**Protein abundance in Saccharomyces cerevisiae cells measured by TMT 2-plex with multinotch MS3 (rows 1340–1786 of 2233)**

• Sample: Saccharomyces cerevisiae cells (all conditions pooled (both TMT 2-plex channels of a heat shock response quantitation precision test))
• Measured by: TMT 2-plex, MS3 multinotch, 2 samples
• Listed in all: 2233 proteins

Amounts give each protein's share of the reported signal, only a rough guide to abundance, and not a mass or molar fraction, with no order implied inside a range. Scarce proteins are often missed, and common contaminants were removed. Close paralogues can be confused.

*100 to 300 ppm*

| symbol | description |
| --- | --- |
| AIM41 | Altered inheritance of mitochondria protein 41, mitochondrial |
| ANT1 | Peroxisomal adenine nucleotide transporter 1 |
| BEM2 | GTPase-activating protein BEM2/IPL2 |
| BMH2 | Protein BMH2 |
| CDC11 | Cell division control protein 11 |
| CDC28 | Cyclin-dependent kinase 1 |
| CPR7 | Peptidyl-prolyl cis-trans isomerase CYP7 |
| DIM1 | Dimethyladenosine transferase |
| DNF2 | Phospholipid-transporting ATPase DNF2 |
| DOA1 | Protein DOA1 |
| ELO3 | Fatty acid elongase 3 |
| ENA5/ENA2/ENA1 | Sodium/potassium exporting P-type ATPase 5 |
| ERG25 | C-4 methylsterol oxidase ERG25 |
| FCF2 | rRNA-processing protein FCF2 |
| FOL2 | GTP cyclohydrolase 1 |
| GET1 | Golgi to ER traffic protein 1 |
| GET2 | Golgi to ER traffic protein 2 |
| GOR1 | Glyoxylate reductase 1 |
| GPI16 | GPI transamidase component GPI16 |
| HEF3 | Elongation factor 3B |
| IMP3 | U3 small nucleolar ribonucleoprotein protein IMP3 |
| LCP5 | U3 small nucleolar ribonucleoprotein protein LCP5 |
| LEO1 | RNA polymerase-associated protein LEO1 |
| LSB5 | LAS seventeen-binding protein 5 |
| LSM2 | LSM complex subunit LSM2 |
| MET5 | Sulfite reductase [NADPH] subunit beta |
| MOT2 | General negative regulator of transcription subunit 4 |
| MSH6 | DNA mismatch repair protein MSH6 |
| NAN1 | NET1-associated nuclear protein 1 |
| NET1 | Nucleolar protein NET1 |
| NIP7 | 60S ribosome subunit biogenesis protein NIP7 |
| NVJ2 | Nucleus-vacuole junction protein 2 |
| ORM1 | Protein ORM1 |
| PAR32 | Protein PAR32 |
| PDR15 | ATP-dependent permease PDR15 |
| PNP1 | Purine nucleoside phosphorylase |
| PPH22/PPH21 | Serine/threonine-protein phosphatase PP2A-2 catalytic subunit |
| PPZ1 | Serine/threonine-protein phosphatase PP-Z1 |
| PST1 | Cell wall mannoprotein PST1 |
| REB1 | DNA-binding protein REB1 |
| REP2 | Partitioning protein REP2 |
| RET3 | Coatomer subunit zeta |
| RHO2 | GTP-binding protein RHO2 |
| RIM11 | Serine/threonine-protein kinase RIM11/MSD1 |
| RPO31 | DNA-directed RNA polymerase III subunit RPC1 |
| RTT102 | Regulator of Ty1 transposition protein 102 |
| SDS24 | Protein SDS24 |
| SEC22 | Protein transport protein SEC22 |
| SEC61 | Protein transport protein SEC61 |
| SIN3 | Transcriptional regulatory protein SIN3 |
| SLK19 | Kinetochore protein SLK19 |
| SMD1 | Small nuclear ribonucleoprotein Sm D1 |
| SMD3 | Small nuclear ribonucleoprotein Sm D3 |
| SOF1 | Protein SOF1 |
| SSO2 | Protein SSO2 |
| TAF12 | SAGA complex/transcription factor TFIID complex subunit TAF12 |
| TDA3 | Putative oxidoreductase TDA3 |
| TOA1 | Transcription initiation factor IIA large subunit |
| TRL1 | tRNA ligase |
| TRM11 | tRNA (guanine(10)-N(2))-methyltransferase |
| TSC13 | Very-long-chain enoyl-CoA reductase |
| UFD4 | Ubiquitin fusion degradation protein 4 |
| URA8 | CTP synthase 2 |
| URH1 | Uridine nucleosidase |
| UTP13 | U3 small nucleolar RNA-associated protein 13 |
| UTP20 | U3 small nucleolar RNA-associated protein 20 |
| UTR4 | Enolase-phosphatase E1 |
| YER134C | Putative magnesium-dependent phosphatase YER134C |
| YGL039W | Putative uncharacterized oxidoreductase YGL039W |
| YGL082W | Uncharacterized protein YGL082W |
| YGL242C | Ankyrin repeat-containing protein YGL242C |
| YJR096W | Uncharacterized oxidoreductase YJR096W |
| ZTA1 | Probable quinone oxidoreductase |

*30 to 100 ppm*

| gene | protein name |
| --- | --- |
| ADD66 | Proteasome assembly chaperone 2 |
| AFG2 | ATPase family gene 2 protein |
| AGE2 | ADP-ribosylation factor GTPase-activating protein effector protein 2 |
| AIF1 | Apoptosis-inducing factor 1 |
| AIM3 | Altered inheritance of mitochondria protein 3 |
| AIM45 | Probable electron transfer flavoprotein subunit alpha, mitochondrial |
| AIM7 | Protein AIM7 |
| AKL1 | Serine/threonine-protein kinase AKL1 |
| ALG11 | GDP-Man:Man(3)GlcNAc(2)-PP-Dol alpha-1,2-mannosyltransferase |
| ALG12 | Dol-P-Man:Man(7)GlcNAc(2)-PP-Dol alpha-1,6-mannosyltransferase |
| ALG2 | Alpha-1,3/1,6-mannosyltransferase ALG2 |
| ALT1 | Alanine aminotransferase, mitochondrial |
| ANP1 | Mannan polymerase II complex ANP1 subunit |
| APL5 | AP-3 complex subunit delta |
| APL6 | AP-3 complex subunit beta |
| APM4 | AP-2 complex subunit mu |
| APS3 | AP-3 complex subunit sigma |
| ARH1 | Probable NADPH:adrenodoxin oxidoreductase, mitochondrial |
| ARL1 | ADP-ribosylation factor-like protein 1 |
| ARP5 | Actin-related protein 5 |
| ARP7 | Actin-related protein 7 |
| ARP9 | Actin-like protein ARP9 |
| ASF1 | Histone chaperone ASF1 |
| ASK1 | DASH complex subunit ASK1 |
| ATF1 | Alcohol O-acetyltransferase 1 |
| ATG42 | Vacuolar serine-type carboxypeptidase ATG42 |
| ATP11 | Protein ATP11, mitochondrial |
| ATP17 | ATP synthase subunit f, mitochondrial |
| BBP1 | Spindle pole component BBP1 |
| BDH2 | Probable diacetyl reductase [(R)-acetoin forming] 2 |
| BET3 | Trafficking protein particle complex subunit BET3 |
| BOI2 | BEM1-interacting protein 2 |
| BOS1 | Protein transport protein BOS1 |
| BPL1 | Biotin--protein ligase |
| BRE1 | E3 ubiquitin-protein ligase BRE1 |
| BUD21 | U3 small nucleolar RNA-associated protein 16 |
| BUD27 | Bud site selection protein 27 |
| BUD4 | Bud site selection protein 4 |
| BUG1 | Binder of USO1 and GRH1 protein 1 |
| CAB3 | Coenzyme A biosynthesis protein 3 |
| CAF16 | CCR4-associated factor 16 |
| CAF20 | Cap-associated protein CAF20 |
| CCR4 | CCR4-Not complex 3'-5'-exoribonuclease subunit Ccr4 |
| CDC34 | Ubiquitin-conjugating enzyme E2-34 kDa |
| CDC36 | General negative regulator of transcription subunit 2 |
| CEG1 | mRNA-capping enzyme subunit alpha |
| CEX1 | Cytoplasmic export protein 1 |
| CHO1 | CDP-diacylglycerol--serine O-phosphatidyltransferase |
| CHO2 | Phosphatidylethanolamine N-methyltransferase |
| CIA1 | Cytosolic iron-sulfur protein assembly protein 1 |
| CIR1 | Probable electron transfer flavoprotein subunit beta |
| CIR2 | Probable electron transfer flavoprotein-ubiquinone oxidoreductase, mitochondrial |
| CIT2 | Citrate synthase, peroxisomal |
| CKA1 | Casein kinase II subunit alpha |
| CKB2 | Casein kinase II subunit beta' |
| CKI1 | Choline kinase |
| COG4 | Conserved oligomeric Golgi complex subunit 4 |
| COQ5 | 2-methoxy-6-polyprenyl-1,4-benzoquinol methylase, mitochondrial |
| COT1 | Vacuolar zinc transporter COT1 |
| COX14 | Cytochrome c oxidase assembly protein COX14 |
| COY1 | Protein CASP |
| CPA1 | Carbamoyl phosphate synthase arginine-specific small chain |
| CPT1 | Cholinephosphotransferase 1 |
| CST6 | ATF/CREB activator 2 |
| CTR86 | Ataxin-10 homolog |
| CUE1 | Coupling of ubiquitin conjugation to ER degradation protein 1 |
| CUZ1 | CDC48-associated ubiquitin-like/zinc finger protein 1 |
| CYC1/CYC7 | Cytochrome c isoform 1 |
| CYC3 | Holocytochrome-c synthase |
| DAS2 | Putative uridine kinase DAS2 |
| DBP6 | ATP-dependent RNA helicase DBP6 |
| DBP8 | ATP-dependent RNA helicase DBP8 |
| DCS2 | Inactive diphosphatase DCS2 |
| DIC1 | Mitochondrial dicarboxylate transporter |
| DIP2 | U3 small nucleolar RNA-associated protein 12 |
| DLD2 | D-2-hydroxyglutarate--pyruvate transhydrogenase DLD2 |
| DPH2 | 2-(3-amino-3-carboxypropyl)histidine synthase subunit 2 |
| DSD1 | D-serine dehydratase |
| DTD1 | D-aminoacyl-tRNA deacylase |
| DUG2 | Probable di- and tripeptidase DUG2 |
| ECM14 | Inactive metallocarboxypeptidase ECM14 |
| ECM21 | Protein ECM21 |
| ECM38 | Glutathione hydrolase proenzyme |
| ECT1 | Ethanolamine-phosphate cytidylyltransferase |
| EDC3 | Enhancer of mRNA-decapping protein 3 |
| EFM1 | Protein-lysine N-methyltransferase EFM1 |
| EFM4 | Protein-lysine N-methyltransferase EFM4 |
| EHD3 | Small ribosomal subunit protein mS47 |
| ELO1 | Fatty acid elongase 1 |
| EMC10 | Endoplasmic reticulum membrane protein complex subunit 10 |
| EMC5 | ER membrane protein complex subunit 5 |
| EMP24 | Endosomal protein P24B |
| ERP2 | Protein ERP2 |
| ERV25 | Endoplasmic reticulum vesicle protein 25 |
| ESF2 | Pre-rRNA-processing protein ESF2 |
| ESS1 | Peptidyl-prolyl cis-trans isomerase ESS1 |
| EXO84 | Exocyst complex component EXO84 |
| FAP7 | Adenylate kinase isoenzyme 6 homolog FAP7 |
| FET3 | Iron transport multicopper oxidase FET3 |
| FIP1 | Pre-mRNA polyadenylation factor FIP1 |
| FLC2 | Flavin carrier protein 2 |
| FMP27 | Protein FMP27, mitochondrial |
| FPR2 | Peptidyl-prolyl cis-trans isomerase FPR2 |
| FRE1 | Ferric/cupric reductase transmembrane component 1 |
| FRQ1 | Calcium-binding protein NCS-1 |
| FTR1 | Plasma membrane iron permease |
| FUN30 | ATP-dependent helicase FUN30 |
| FYV8 | Protein FYV8 |
| GCD10 | tRNA (adenine(58)-N(1))-methyltransferase non-catalytic subunit TRM6 |
| GCD2 | Translation initiation factor eIF2B subunit delta |
| GDH2 | NAD-specific glutamate dehydrogenase |
| GEA2 | ARF guanine-nucleotide exchange factor 2 |
| GIN4 | Serine/threonine-protein kinase GIN4 |
| GLC3 | 1,4-alpha-glucan-branching enzyme |
| GLC8 | Protein GLC8 |
| GPM3 | Phosphoglycerate mutase 3 |
| GPT2 | Glycerol-3-phosphate O-acyltransferase 2 |
| GRH1 | GRASP65 homolog protein 1 |
| GRX4 | Monothiol glutaredoxin-4 |
| GRX7 | Monothiol glutaredoxin-7 |
| GYP5 | GTPase-activating protein GYP5 |
| HAT1 | Histone acetyltransferase type B catalytic subunit |
| HCA4 | ATP-dependent RNA helicase HCA4 |
| HEM1 | 5-aminolevulinate synthase, mitochondrial |
| HEM4 | Uroporphyrinogen-III synthase |
| HHO1 | Histone H1 |
| HIF1 | HAT1-interacting factor 1 |
| HMO1 | High mobility group protein 1 |
| HRB1 | Serine/arginine (SR)-type shuttling mRNA binding protein HRB1 |
| HRR25 | Casein kinase I homolog HRR25 |
| HSE1 | Class E vacuolar protein-sorting machinery protein HSE1 |
| HSP31 | Glutathione-independent glyoxalase HSP31 |
| HXT7/HXT6 | High-affinity hexose transporter HXT7 |
| INM1 | Inositol monophosphatase 1 |
| IRA1 | Inhibitory regulator protein IRA1 |
| IRC22 | Increased recombination centers protein 22 |
| ISN1 | IMP-specific 5'-nucleotidase 1 |
| IXR1 | Intrastrand cross-link recognition protein |
| JIP5 | WD repeat-containing protein JIP5 |
| JSN1 | Protein JSN1 |
| KAP104 | Importin subunit beta-2 |
| KEL3 | Kelch repeat-containing protein 3 |
| KSP1 | Serine/threonine-protein kinase KSP1 |
| KTI12 | Protein KTI12 |
| LAS17 | Proline-rich protein LAS17 |
| LCB1 | Serine palmitoyltransferase 1 |
| LCB4 | Sphingoid long chain base kinase 4 |
| LEA1 | U2 small nuclear ribonucleoprotein A' |
| LEM3 | Phospholipid-transporting ATPase accessory subunit LEM3 |
| LEU2 | 3-isopropylmalate dehydrogenase |
| LNP1 | Endoplasmic reticulum junction formation protein lunapark |
| LRP1 | Exosome complex protein LRP1 |
| LSM3 | LSM complex subunit LSM3 |
| LTP1 | Low molecular weight phosphotyrosine protein phosphatase |
| LTV1 | Protein LTV1 |
| MAK11 | Protein MAK11 |
| MAM33 | Mitochondrial acidic protein MAM33 |
| MAS1 | Mitochondrial-processing peptidase subunit beta |
| MAS2 | Mitochondrial-processing peptidase subunit alpha |
| MCM2 | DNA replication licensing factor MCM2 |
| MCM3 | DNA replication licensing factor MCM3 |
| MCM4 | DNA replication licensing factor MCM4 |
| MCM6 | DNA replication licensing factor MCM6 |
| MDE1 | Methylthioribulose-1-phosphate dehydratase |
| MDJ1 | DnaJ homolog 1, mitochondrial |
| MDM20 | N-terminal acetyltransferase B complex subunit MDM20 |
| MED4 | Mediator of RNA polymerase II transcription subunit 4 |
| MET10 | Sulfite reductase [NADPH] flavoprotein component |
| MKT1 | Post-transcriptional regulator MKT1 |
| MMS2 | Ubiquitin-conjugating enzyme variant MMS2 |
| MNN10 | Probable alpha-1,6-mannosyltransferase MNN10 |
| MNS1 | Endoplasmic reticulum mannosyl-oligosaccharide 1,2-alpha-mannosidase |
| MPE1 | Protein MPE1 |
| MPM1 | Mitochondrial peculiar membrane protein 1 |
| MPP10 | U3 small nucleolar RNA-associated protein MPP10 |
| MRP1 | Small ribosomal subunit protein mS43 |
| MRPL3 | Large ribosomal subunit protein mL44 |
| MSC3 | Meiotic sister-chromatid recombination protein 3 |
| MSC6 | Meiotic sister-chromatid recombination protein 6, mitochondrial |
| NCB2 | Negative cofactor 2 complex subunit beta |
| NIC96 | Nucleoporin NIC96 |
| NMA1 | Nicotinamide/nicotinic acid mononucleotide adenylyltransferase 1 |
| NMD5 | Nonsense-mediated mRNA decay protein 5 |
| NNT1 | Protein N-terminal and lysine N-methyltransferase EFM7 |
| NOB1 | 20S-pre-rRNA D-site endonuclease NOB1 |
| NOC3 | Nucleolar complex-associated protein 3 |
| NOP8 | 60S ribosome subunit biogenesis protein NOP8 |
| NPY1 | NAD-capped RNA hydrolase NPY1 |
| NQM1 | Transaldolase NQM1 |
| NRP1 | Putative RNA-binding protein involved in heterochromatin assembly |
| NSA1 | Ribosome biogenesis protein NSA1 |
| NUP116 | Nucleoporin NUP116/NSP116 |
| NUP120 | Nucleoporin NUP120 |
| NUP133 | Nucleoporin NUP133 |
| NUP170 | Nucleoporin NUP170 |
| NUP49 | Nucleoporin NUP49/NSP49 |
| NUS1 | Dehydrodolichyl diphosphate synthase complex subunit NUS1 |
| NYV1 | Vacuolar v-SNARE NYV1 |
| OAC1 | Mitochondrial oxaloacetate transport protein |
| OCA1 | Putative tyrosine-protein phosphatase OCA1 |
| OM45 | Mitochondrial outer membrane protein OM45 |
| OST1 | Dolichyl-diphosphooligosaccharide--protein glycosyltransferase subunit 1 |
| OST3 | Dolichyl-diphosphooligosaccharide--protein glycosyltransferase subunit 3 |
| OTU1 | Ubiquitin thioesterase OTU1 |
| PAM16 | Mitochondrial import inner membrane translocase subunit TIM16 |
| PAM17 | Presequence translocated-associated motor subunit PAM17, mitochondrial |
| PBP4 | Protein PBP4 |
| PBS2 | MAP kinase kinase PBS2 |
| PDR12 | ATP-dependent permease PDR12 |
| PDX1 | Pyruvate dehydrogenase complex protein X component, mitochondrial |
| PEA2 | Protein PEA2 |
| PEX25 | Peroxisomal membrane protein PEX25 |
| PFF1 | Vacuolar membrane protease |
| PHA2 | Probable prephenate dehydratase |
| PHB2 | Prohibitin-2 |
| PHO85 | Cyclin-dependent protein kinase PHO85 |
| PHO86 | Inorganic phosphate transporter PHO86 |
| PIN3 | [PSI+] inducibility protein 3 |
| PIS1 | CDP-diacylglycerol--inositol 3-phosphatidyltransferase |
| POA1 | ADP-ribose 1''-phosphate phosphatase |
| POL12 | DNA polymerase alpha subunit B |
| POM152 | Nucleoporin POM152 |
| PPA2 | Inorganic pyrophosphatase, mitochondrial |
| PRM15 | Phosphoribomutase |
| PRP19 | Pre-mRNA-processing factor 19 |
| PSR1 | Phosphatase PSR1 |
| PSY4 | Serine/threonine-protein phosphatase 4 regulatory subunit 2 |
| PTC5 | [Pyruvate dehydrogenase [acetyl-transferring]]-phosphatase 1, mitochondrial |
| PTC7 | Protein phosphatase 2C homolog 7, mitochondrial |
| RAD52 | DNA repair and recombination protein RAD52 |
| RAI1 | Decapping nuclease RAI1 |
| RAT1 | 5'-3' exoribonuclease 2 |
| RCL1 | rRNA processing protein RCL1 |
| RDL2 | Thiosulfate sulfurtransferase RDL2, mitochondrial |
| REE1 | Regulation of enolase protein 1 |
| REH1 | Cytoplasmic 60S subunit biogenesis factor REH1 |
| RER1 | Protein RER1 |
| RET1 | DNA-directed RNA polymerase III subunit RPC2 |
| RFC5 | Replication factor C subunit 5 |
| RFS1 | Protein RFS1 |
| RGI1 | Respiratory growth induced protein 1 |
| RHO5 | GTP-binding protein RHO5 |
| RIA1 | Ribosome assembly protein 1 |
| RIB1 | GTP cyclohydrolase-2 |
| RIB5 | Riboflavin synthase |
| RIO1 | Serine/threonine-protein kinase RIO1 |
| RIX7 | Ribosome biogenesis ATPase RIX7 |
| RKM4 | Ribosomal lysine N-methyltransferase 4 |
| RKR1 | E3 ubiquitin-protein ligase listerin |
| RNA14 | mRNA 3'-end-processing protein RNA14 |
| RNA15 | mRNA 3'-end-processing protein RNA15 |
| ROK1 | ATP-dependent RNA helicase ROK1 |
| ROT2 | Glucosidase 2 subunit alpha |
| RPA12 | DNA-directed RNA polymerase I subunit RPA12 |
| RPB4 | DNA-directed RNA polymerase II subunit RPB4 |
| RPB7 | DNA-directed RNA polymerase II subunit RPB7 |
| RPB9 | DNA-directed RNA polymerase II subunit RPB9 |
| RPC37 | DNA-directed RNA polymerase III subunit RPC5 |
| RPC53 | DNA-directed RNA polymerase III subunit RPC4 |
| RPD3 | Histone deacetylase RPD3 |
| RPL39 | Large ribosomal subunit protein eL39 |
| RPL40B/RPL40A | Ubiquitin-ribosomal protein eL40B fusion protein |
| RPO26 | DNA-directed RNA polymerases I, II, and III subunit RPABC2 |
| RRP42 | Exosome complex component RRP42 |
| RRP6 | Exosome complex exonuclease RRP6 |
| RRS1 | Regulator of ribosome biosynthesis |
| RSC4 | Chromatin structure-remodeling complex subunit RSC4 |
| RSC9 | Chromatin structure-remodeling complex subunit RSC9 |
| RSN1 | Uncharacterized protein RSN1 |
| RTG2 | Retrograde regulation protein 2 |
| SBH1 | Protein transport protein SBH1 |
| SCH9 | Serine/threonine-protein kinase SCH9 |
| SCJ1 | DnaJ-related protein SCJ1 |
| SCS7 | Ceramide very long chain fatty acid hydroxylase SCS7 |
| SDA1 | Protein SDA1 |
| SEC62 | Translocation protein SEC62 |
| SEG1 | Eisosome protein SEG1 |
| SEM1 | 26S proteasome complex subunit SEM1 |
| SET5 | Histone-lysine N-methyltransferase SET5 |
| SFB2 | SED5-binding protein 2 |
| SGN1 | RNA-binding protein SGN1 |
| SGT1 | Protein SGT1 |
| SIL1 | Nucleotide exchange factor SIL1 |
| SIP5 | Protein SIP5 |
| SIT4 | Serine/threonine-protein phosphatase PP1-1 |
| SKI8 | Antiviral protein SKI8 |
| SKY1 | Serine/threonine-protein kinase SKY1 |
| SLM4 | Protein SLM4 |
| SLX9 | Ribosome biogenesis protein SLX9 |
| SMC3 | Structural maintenance of chromosomes protein 3 |
| SNF12 | Transcription regulatory protein SNF12 |
| SNF5 | SWI/SNF chromatin-remodeling complex subunit SNF5 |
| SNL1 | HSP70 co-chaperone SNL1 |
| SOL4 | 6-phosphogluconolactonase 4 |
| SPE2 | S-adenosylmethionine decarboxylase proenzyme |
| SPT8 | SAGA complex subunit SPT8 |
| SRM1 | Guanine nucleotide exchange factor SRM1 |
| SRP101 | Signal recognition particle receptor subunit alpha homolog |
| SRP40 | Suppressor protein SRP40 |
| SSO1 | Protein SSO1 |
| STB3 | Protein STB3 |
| STE2 | Pheromone alpha factor receptor |
| STE20 | Serine/threonine-protein kinase STE20 |
| STT4 | Phosphatidylinositol 4-kinase STT4 |
| SUC2 | Invertase 2 |
| SUN4 | Probable secreted beta-glucosidase SUN4 |
| SUS1 | SAGA complex subunit SUS1 |
| SWI3 | SWI/SNF complex subunit SWI3 |
| SWP1 | Dolichyl-diphosphooligosaccharide--protein glycosyltransferase subunit SWP1 |
| SYC1 | Protein SYC1 |
| TAF4 | Transcription initiation factor TFIID subunit 4 |
| TAF6 | SAGA complex/transcription factor TFIID complex subunit TAF6 |
| TAT1 | Valine/tyrosine/tryptophan amino-acid permease 1 |
| TDA10 | Probable ATP-dependent kinase TDA10 |
| THO2 | THO complex subunit 2 |
| TIM17 | Mitochondrial import inner membrane translocase subunit TIM17 |
| TIM54 | Mitochondrial import inner membrane translocase subunit TIM54 |
| TIM8 | Mitochondrial import inner membrane translocase subunit TIM8 |
| TIM9 | Mitochondrial import inner membrane translocase subunit TIM9 |
| TMA10 | Translation machinery-associated protein 10 |
| TMA23 | Protein TMA23 |
| TMA7 | Translation machinery-associated protein 7 |
| TOA2 | Transcription initiation factor IIA subunit 2 |
| TOM5 | Mitochondrial import receptor subunit TOM5 |
| TRA1 | SAGA complex/NuA4 acetyltransferase complex subunit TRA1 |
| TSC10 | 3-ketodihydrosphingosine reductase TSC10 |
| TSR2 | Pre-rRNA-processing protein TSR2 |
| TUB3 | Tubulin alpha-3 chain |
| TYR1 | Prephenate dehydrogenase [NADP(+)] |
| TYW3 | tRNA wybutosine-synthesizing protein 3 |
| UBA4 | Adenylyltransferase and sulfurtransferase UBA4 |
| UBC7 | Ubiquitin-conjugating enzyme E2 7 |
| UBP10 | Ubiquitin carboxyl-terminal hydrolase 10 |
| UBP12 | Ubiquitin carboxyl-terminal hydrolase 12 |
| UBP15 | Ubiquitin carboxyl-terminal hydrolase 15 |
| UBR1 | E3 ubiquitin-protein ligase UBR1 |
| UBX5 | UBX domain-containing protein 5 |
| UTH1 | Probable secreted beta-glucosidase UTH1 |
| UTP11 | U3 small nucleolar RNA-associated protein 11 |
| UTP15 | U3 small nucleolar RNA-associated protein 15 |
| UTP6 | U3 small nucleolar RNA-associated protein 6 |
| UTP9 | U3 small nucleolar RNA-associated protein 9 |
| VHS2 | Protein VHS2 |
| VMA22 | Vacuolar ATPase assembly protein VMA22 |
| VMS1 | tRNA endonuclease VMS1 |
| VOA1 | V0 assembly protein 1 |
| VPS17 | Vacuolar protein sorting-associated protein 17 |
| VPS24 | Vacuolar protein-sorting-associated protein 24 |
| VPS27 | Vacuolar protein sorting-associated protein 27 |
| VPS45 | Vacuolar protein sorting-associated protein 45 |
| VPS5 | Vacuolar protein sorting-associated protein 5 |
| VRP1 | Verprolin |
| VTA1 | Vacuolar protein sorting-associated protein VTA1 |
| WHI2 | Growth regulation protein |
| XPT1 | Xanthine phosphoribosyltransferase 1 |
| YDR391C | Uncharacterized protein YDR391C |
| YDR476C | Uncharacterized protein YDR476C |
| YER079W | Uncharacterized protein YER079W |
| YFR016C | Uncharacterized protein YFR016C |
| YGR017W | Uncharacterized protein YGR017W |
| YGR210C | Uncharacterized GTP-binding protein YGR210C |
| YGR266W | Uncharacterized protein YGR266W |
| YHR127W | Uncharacterized protein YHR127W |
| YIH1 | Protein IMPACT homolog |
| YIL108W | Putative zinc metalloproteinase YIL108W |
| YLR118C | Acyl-protein thioesterase 1 |
| YLR225C | Uncharacterized SVF1-like protein YLR225C |
| YME1 | Mitochondrial inner membrane i-AAA protease supercomplex subunit YME1 |
| YMR090W | UPF0659 protein YMR090W |
| YPL067C | Uncharacterized protein YPL067C |
| YPS1 | Aspartic proteinase 3 |
| YPT32 | GTP-binding protein YPT32/YPT11 |
| YUH1 | Ubiquitin carboxyl-terminal hydrolase YUH1 |
| YVH1 | Tyrosine-protein phosphatase YVH1 |